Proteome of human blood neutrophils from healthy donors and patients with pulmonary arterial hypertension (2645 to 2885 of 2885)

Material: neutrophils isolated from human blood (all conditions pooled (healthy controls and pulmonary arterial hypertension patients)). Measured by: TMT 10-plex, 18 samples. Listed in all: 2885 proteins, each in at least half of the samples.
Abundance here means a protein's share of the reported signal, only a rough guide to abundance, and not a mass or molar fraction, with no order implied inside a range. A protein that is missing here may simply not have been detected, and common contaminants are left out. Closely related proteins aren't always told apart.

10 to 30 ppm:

| Symbol | Protein id | Name |
| --- | --- | --- |
| ABI1 | A6NFN2 | Abl interactor 1 |
| ACADSB | P45954 | Short/branched chain specific acyl-CoA dehydrogenase, mitochondrial |
| ACP2 | P11117 | Lysosomal acid phosphatase |
| ACTR3B | Q9P1U1 | Actin-related protein 3B |
| ADAM8 | P78325 | Disintegrin and metalloproteinase domain-containing protein 8 |
| AGO3 | Q9H9G7 | Protein argonaute-3 |
| AGTPBP1 | Q9UPW5 | Cytosolic carboxypeptidase 1 |
| AIMP2 | Q13155 | Aminoacyl tRNA synthase complex-interacting multifunctional protein 2 |
| AKAP13 | Q12802 | A-kinase anchor protein 13 |
| ALDH1A1 | P00352 | Aldehyde dehydrogenase 1A1 |
| ANKS1A | Q92625 | Ankyrin repeat and SAM domain-containing protein 1A |
| ARFGEF2 | Q9Y6D5 | Brefeldin A-inhibited guanine nucleotide-exchange protein 2 |
| ARID1A | O14497 | AT-rich interactive domain-containing protein 1A |
| ARL3 | P36405 | ADP-ribosylation factor-like protein 3 |
| ATG2A | Q2TAZ0 | Autophagy-related protein 2 homolog A |
| ATRX | P46100 | Transcriptional regulator ATRX |
| BACC1 | Q8IXM2 | BPTF-associated chromatin complex component 1 |
| BAG6 | P46379 | Large proline-rich protein BAG6 |
| BRAF | P15056 | Serine/threonine-protein kinase B-raf |
| BTN2A1 | Q7KYR7 | Butyrophilin subfamily 2 member A1 |
| C7orf25 | Q9BPX7 | UPF0415 protein C7orf25 |
| CASP10 | Q92851 | Caspase-10 |
| CCPG1 | Q9ULG6 | Cell cycle progression protein 1 |
| CCZ1B | P86790 | Vacuolar fusion protein CCZ1 homolog B |
| CD37 | P11049 | Leukocyte antigen CD37 |
| CD93 | Q9NPY3 | Complement component C1q receptor |
| CDC23 | Q9UJX2 | Cell division cycle protein 23 homolog |
| CHMP2B | Q9UQN3 | Charged multivesicular body protein 2b |
| CIAO1 | O76071 | Probable cytosolic iron-sulfur protein assembly protein CIAO1 |
| CLASP2 | E7EW49 | CLIP-associating protein 2 |
| COPS8 | Q99627 | COP9 signalosome complex subunit 8 |
| CPSF2 | Q9P2I0 | Cleavage and polyadenylation specificity factor subunit 2 |
| CRK | P46108 | Adapter molecule crk |
| CRNKL1 | Q9BZJ0 | Crooked neck-like protein 1 |
| CTBP1 | Q13363 | C-terminal-binding protein 1 |
| CTPS2 | Q9NRF8 | CTP synthase 2 |
| DAPP1 | Q9UN19 | Dual adapter for phosphotyrosine and 3-phosphotyrosine and 3-phosphoinositide |
| DGKA | P23743 | Diacylglycerol kinase alpha |
| DIP2A | E9PER1 | Disco-interacting protein 2 homolog A |
| DNAJB12 | J3KPS0 | DnaJ (Hsp40) homolog, subfamily B, member 12, isoform CRA_c |
| DNAJB2 | P25686 | DnaJ homolog subfamily B member 2 |
| DRAP1 | C9JCC6 | Dr1-associated corepressor |
| DSTN | P60981 | Destrin |
| EIF1 | K7EM18 | Eukaryotic translation initiation factor 1 |
| EIF1AY | O14602 | Eukaryotic translation initiation factor 1A, Y-chromosomal |
| EIF2S2 | P20042 | Eukaryotic translation initiation factor 2 subunit 2 |
| EIF4G3 | O43432 | Eukaryotic translation initiation factor 4 gamma 3 |
| ELP2 | Q6IA86 | Elongator complex protein 2 |
| EPN1 | Q9Y6I3 | Epsin-1 |
| FAF2 | Q96CS3 | FAS-associated factor 2 |
| FBXO38 | Q6PIJ6 | F-box only protein 38 |
| FCGR3A | E9PG94 | Low affinity immunoglobulin gamma Fc region receptor III-A |
| FHIP2A | Q5W0V3 | FHF complex subunit HOOK interacting protein 2A |
| FHL3 | Q13643 | Four and a half LIM domains protein 3 |
| FIS1 | Q9Y3D6 | Mitochondrial fission 1 protein |
| FKBP2 | P26885 | Peptidyl-prolyl cis-trans isomerase FKBP2 |
| FNDC3B | Q53EP0 | Fibronectin type III domain-containing protein 3B |
| GANC | Q8TET4 | Neutral alpha-glucosidase C |
| GBP3 | Q9H0R5 | Guanylate-binding protein 3 |
| GCHFR | P30047 | GTP cyclohydrolase 1 feedback regulatory protein |
| GCLM | P48507 | Glutamate--cysteine ligase regulatory subunit |
| GFM1 | Q96RP9 | Elongation factor G, mitochondrial |
| GPAT3 | Q53EU6 | Glycerol-3-phosphate acyltransferase 3 |
| GPX3 | P22352 | Glutathione peroxidase 3 |
| GRAMD4 | Q6IC98 | GRAM domain-containing protein 4 |
| GSTM2 | F6XZQ7 | Glutathione S-transferase Mu 2 |
| HAAO | P46952 | 3-hydroxyanthranilate 3,4-dioxygenase |
| HBD | P02042 | Hemoglobin subunit delta |
| HDAC3 | O15379 | Histone deacetylase 3 |
| HIBADH | P31937 | 3-hydroxyisobutyrate dehydrogenase, mitochondrial |
| HIP1R | O75146 | Huntingtin-interacting protein 1-related protein |
| HLA-F | P30511 | HLA class I histocompatibility antigen, alpha chain F |
| HPX | P02790 | Hemopexin |
| HSP90AA4P | Q58FG1 | Putative heat shock protein HSP 90-alpha A4 |
| HSPH1 | Q92598 | Heat shock protein 105 kDa |
| HTT | P42858 | Huntingtin |
| IDH3B | O43837 | Isocitrate dehydrogenase [NAD] subunit beta, mitochondrial |
| IDH3G | P51553 | Isocitrate dehydrogenase [NAD] subunit gamma, mitochondrial |
| IFT25 | Q9Y547 | Intraflagellar transport protein 25 homolog |
| IGHA2 | P01877 | Immunoglobulin heavy constant alpha 2 |
| IGSF6 | O95976 | Immunoglobulin superfamily member 6 |
| ITGA2B | P08514 | Integrin alpha-IIb |
| ITIH1 | P19827 | Inter-alpha-trypsin inhibitor heavy chain H1 |
| ITPR1 | Q14643 | Inositol 1,4,5-trisphosphate-gated calcium channel ITPR1 |
| KIF13B | Q9NQT8 | Kinesin-like protein KIF13B |
| KNG1 | P01042 | Kininogen-1 |
| KPNA4 | O00629 | Importin subunit alpha-3 |
| L7N2F9 | L7N2F9 | V-SNARE coiled-coil homology domain-containing protein |
| LANCL2 | Q9NS86 | LanC-like protein 2 |
| LARP7 | Q4G0J3 | La-related protein 7 |
| LEO1 | Q8WVC0 | RNA polymerase-associated protein LEO1 |
| LRSAM1 | Q6UWE0 | E3 ubiquitin-protein ligase LRSAM1 |
| LSM1 | O15116 | U6 snRNA-associated Sm-like protein LSm1 |
| LUC7L | Q9NQ29 | Putative RNA-binding protein Luc7-like 1 |
| MBD1 | B4DI41 | Methyl-CpG-binding domain protein 1 |
| METAP2 | P50579 | Methionine aminopeptidase 2 |
| METTL14 | Q9HCE5 | N(6)-adenosine-methyltransferase non-catalytic subunit METTL14 |
| MGST1 | P10620 | Microsomal glutathione S-transferase 1 |
| MIF | P14174 | Macrophage migration inhibitory factor |
| MINDY1 | Q8N5J2 | Ubiquitin carboxyl-terminal hydrolase MINDY-1 |
| MT-CO2 | P00403 | Cytochrome c oxidase subunit 2 |
| MTMR1 | F8WA39 | Myotubularin-related protein 1 |
| MTOR | P42345 | Serine/threonine-protein kinase mTOR |
| NAXD | Q8IW45 | ATP-dependent (S)-NAD(P)H-hydrate dehydratase |
| NCF1C | A8MVU1 | Putative neutrophil cytosol factor 1C |
| NCLN | Q969V3 | BOS complex subunit NCLN |
| NDEL1 | Q9GZM8 | Nuclear distribution protein nudE-like 1 |
| NDUFA12 | Q9UI09 | NADH dehydrogenase [ubiquinone] 1 alpha subcomplex subunit 12 |
| NEMF | O60524 | Ribosome quality control complex subunit NEMF |
| NFS1 | Q9Y697 | Cysteine desulfurase |
| NOP56 | O00567 | Nucleolar protein 56 |
| NSUN5 | Q96P11 | 28S rRNA (cytosine-C(5))-methyltransferase |
| NUP88 | Q99567 | Nuclear pore complex protein Nup88 |
| OGFR | Q9NZT2 | Opioid growth factor receptor |
| OXSM | Q9NWU1 | 3-oxoacyl-[acyl-carrier-protein] synthase, mitochondrial |
| PDK3 | Q15120 | [Pyruvate dehydrogenase (acetyl-transferring)] kinase isozyme 3, mitochondrial |
| PGRMC1 | O00264 | Membrane-associated progesterone receptor component 1 |
| PIK3CB | P42338 | Phosphatidylinositol 4,5-bisphosphate 3-kinase catalytic subunit beta isoform |
| PLAUR | Q03405 | Urokinase plasminogen activator surface receptor |
| PLCB3 | Q01970 | 1-phosphatidylinositol 4,5-bisphosphate phosphodiesterase beta-3 |
| PLG | P00747 | Plasminogen |
| PLOD1 | Q02809 | Procollagen-lysine,2-oxoglutarate 5-dioxygenase 1 |
| PMPCA | Q10713 | Mitochondrial-processing peptidase subunit alpha |
| POLR2G | P62487 | DNA-directed RNA polymerase II subunit RPB7 |
| PPIL4 | Q8WUA2 | Peptidyl-prolyl cis-trans isomerase-like 4 |
| PRNP | P04156 | Major prion protein |
| PRPF6 | O94906 | Pre-mRNA-processing factor 6 |
| PRPSAP1 | Q14558 | Phosphoribosyl pyrophosphate synthase-associated protein 1 |
| PTEN | P60484 | Phosphatidylinositol 3,4,5-trisphosphate 3-phosphatase and dual-specificity protein phosphatase PTEN |
| PTPN18 | Q99952 | Tyrosine-protein phosphatase non-receptor type 18 |
| RAB29 | O14966 | Ras-related protein Rab-7L1 |
| RAB33A | Q14088 | Ras-related protein Rab-33A |
| RAB37 | Q96AX2 | Ras-related protein Rab-37 |
| RABEP2 | Q9H5N1 | Rab GTPase-binding effector protein 2 |
| RABGEF1 | Q9UJ41 | Rab5 GDP/GTP exchange factor |
| RALBP1 | Q15311 | RalA-binding protein 1 |
| RAP2C | Q9Y3L5 | Ras-related protein Rap-2c |
| RASGRP4 | Q8TDF6 | RAS guanyl-releasing protein 4 |
| RBKS | Q9H477 | Ribokinase |
| RBMXL1 | Q96E39 | RNA binding motif protein, X-linked-like-1 |
| RDH11 | Q8TC12 | Retinol dehydrogenase 11 |
| RETN | Q9HD89 | Resistin |
| RNASEH2A | O75792 | Ribonuclease H2 subunit A |
| RNF141 | Q8WVD5 | RING finger protein 141 |
| RPE | Q96AT9 | Ribulose-phosphate 3-epimerase |
| RPL22 | P35268 | Large ribosomal subunit protein eL22 |
| RPL28 | H0YKD8 | 60S ribosomal protein L28 |
| RPS6KA2 | F2Z2J1 | Ribosomal protein S6 kinase |
| RPS7 | P62081 | Small ribosomal subunit protein eS7 |
| SAMSN1 | Q9NSI8 | SAM domain-containing protein SAMSN-1 |
| SDF4 | Q9BRK5 | 45 kDa calcium-binding protein |
| SEC11A | P67812 | Signal peptidase complex catalytic subunit SEC11A |
| SFSWAP | Q12872 | Splicing factor, suppressor of white-apricot homolog |
| SLC4A1AP | Q9BWU0 | Kanadaptin |
| SMARCB1 | G5E975 | SWI/SNF related, matrix associated, actin dependent regulator of chromatin, subfamily b, member 1, isoform CRA_c |
| SNX17 | Q15036 | Sorting nexin-17 |
| SP100 | P23497 | Nuclear autoantigen Sp-100 |
| SPAG1 | Q07617 | Sperm-associated antigen 1 |
| SPECC1 | Q5M775 | Cytospin-B |
| SRP72 | O76094 | Signal recognition particle subunit SRP72 |
| STAT5A | P42229 | Signal transducer and activator of transcription 5A |
| STK11IP | Q8N1F8 | Serine/threonine-protein kinase 11-interacting protein |
| STK24 | Q9Y6E0 | Serine/threonine-protein kinase 24 |
| STK3 | Q13188 | Serine/threonine-protein kinase 3 |
| STK38 | Q15208 | Serine/threonine-protein kinase 38 |
| STRN4 | Q9NRL3 | Striatin-4 |
| STX6 | O43752 | Syntaxin-6 |
| TARDBP | Q13148 | TAR DNA-binding protein 43 |
| TBCE | Q15813 | Tubulin-specific chaperone E |
| THOC2 | Q8NI27 | THO complex subunit 2 |
| TMEM160 | Q9NX00 | Transmembrane protein 160 |
| TMF1 | P82094 | TATA element modulatory factor |
| TMSB10 | P63313 | Thymosin beta-10 |
| TNFSF14 | O43557 | Tumor necrosis factor ligand superfamily member 14 |
| TRAPPC4 | E9PN70 | Trafficking protein particle complex subunit 4 |
| TRIM5 | A6NLP3 | Tripartite motif-containing protein 5 |
| TRIP11 | Q15643 | Thyroid receptor-interacting protein 11 |
| UBR2 | Q8IWV8 | E3 ubiquitin-protein ligase UBR2 |
| UQCRH | P07919 | Cytochrome b-c1 complex subunit 6, mitochondrial |
| USF2 | Q15853 | Upstream stimulatory factor 2 |
| VAMP3 | Q15836 | Vesicle-associated membrane protein 3 |
| WDR18 | Q9BV38 | WD repeat-containing protein 18 |
| XPO6 | Q96QU8 | Exportin-6 |
| XRCC4 | Q13426 | DNA repair protein XRCC4 |
| YWHAQ | P27348 | 14-3-3 protein theta |
| ZDHHC18 | Q9NUE0 | Palmitoyltransferase ZDHHC18 |
| ZFYVE19 | Q96K21 | Abscission/NoCut checkpoint regulator |
| ZMYND8 | Q9ULU4 | MYND-type zinc finger-containing chromatin reader ZMYND8 |
| ZNF185 | O15231 | Zinc finger protein 185 |

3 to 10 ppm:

| Gene name | Accession | Name |
| --- | --- | --- |
| ACSL5 | Q9ULC5 | Long-chain-fatty-acid--CoA ligase 5 |
| ACTN3 | Q08043 | Alpha-actinin-3 |
| ARRDC1 | Q8N5I2 | Arrestin domain-containing protein 1 |
| ATP6V1H | Q9UI12 | V-type proton ATPase subunit H |
| BCR | P11274 | Breakpoint cluster region protein |
| CEP250 | Q9BV73 | Centrosome-associated protein CEP250 |
| CUL4A | Q13619 | Cullin-4A |
| CYRIA | Q9H0Q0 | CYFIP-related Rac1 interactor A |
| CYTH2 | J3KQA6 | Cytohesin-2 |
| FBXO22 | Q8NEZ5 | F-box only protein 22 |
| FBXW11 | Q9UKB1 | F-box/WD repeat-containing protein 11 |
| GIGYF2 | I1E4Y6 | PERQ amino acid-rich with GYF domain-containing protein 2 |
| GNB4 | Q9HAV0 | Guanine nucleotide-binding protein subunit beta-4 |
| HECTD3 | Q5T447 | E3 ubiquitin-protein ligase HECTD3 |
| IGBP1 | P78318 | Immunoglobulin-binding protein 1 |
| IGKV1D-33 | P01593 | Immunoglobulin kappa variable 1D-33 |
| INPPL1 | O15357 | Phosphatidylinositol 3,4,5-trisphosphate 5-phosphatase 2 |
| LST1 | O00453 | Leukocyte-specific transcript 1 protein |
| MAP3K3 | Q99759 | Mitogen-activated protein kinase kinase kinase 3 |
| MFAP1 | P55081 | Microfibrillar-associated protein 1 |
| NAA16 | Q6N069 | N-alpha-acetyltransferase 16, NatA auxiliary subunit |
| NDUFS6 | D6RBT3 | NADH dehydrogenase [ubiquinone] iron-sulfur protein 6, mitochondrial |
| NR3C1 | P04150 | Glucocorticoid receptor |
| PCCB | E7EX59 | Propionyl-CoA carboxylase beta chain, mitochondrial |
| PFKFB3 | Q16875 | 6-phosphofructo-2-kinase/fructose-2,6-bisphosphatase 3 |
| PFKP | Q01813 | ATP-dependent 6-phosphofructokinase, platelet type |
| PLEKHO1 | Q53GL0 | Pleckstrin homology domain-containing family O member 1 |
| PPP1CC | P36873 | Serine/threonine-protein phosphatase PP1-gamma catalytic subunit |
| PPP2R2D | Q66LE6 | Serine/threonine-protein phosphatase 2A 55 kDa regulatory subunit B delta isoform |
| PTGS1 | P23219 | Prostaglandin G/H synthase 1 |
| PTMA | H7C2N1 | Thymosin alpha-1 |
| RB1CC1 | Q8TDY2 | RB1-inducible coiled-coil protein 1 |
| RBM5 | P52756 | RNA-binding protein 5 |
| RPLP1 | P05386 | Large ribosomal subunit protein P1 |
| RPS28 | P62857 | Small ribosomal subunit protein eS28 |
| SHC1 | P29353 | SHC-transforming protein 1 |
| SHTN1 | A0MZ66 | Shootin-1 |
| SIGLEC14 | Q08ET2 | Sialic acid-binding Ig-like lectin 14 |
| SKIC2 | Q15477 | Superkiller complex protein 2 |
| SRSF6 | Q13247 | Serine/arginine-rich splicing factor 6 |
| TACC3 | Q9Y6A5 | Transforming acidic coiled-coil-containing protein 3 |
| TLN2 | H0YMT1 | Talin-2 |
| TMC8 | Q8IU68 | Transmembrane channel-like protein 8 |
| TMUB2 | Q71RG4 | Transmembrane and ubiquitin-like domain-containing protein 2 |
| UBA52 | M0R2S1 | Ubiquitin-60S ribosomal protein L40 |
| UBTD1 | Q9HAC8 | Ubiquitin domain-containing protein 1 |
| UBXN1 | Q04323 | UBX domain-containing protein 1 |
| USP19 | O94966 | Ubiquitin carboxyl-terminal hydrolase 19 |
| USP48 | Q86UV5 | Ubiquitin carboxyl-terminal hydrolase 48 |

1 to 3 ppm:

| Gene | Protein id | Protein name |
| --- | --- | --- |
| HNRNPA0 | Q13151 | Heterogeneous nuclear ribonucleoprotein A0 |
| IGHG4 | P01861 | Immunoglobulin heavy constant gamma 4 |
| TNPO2 | O14787 | Transportin-2 |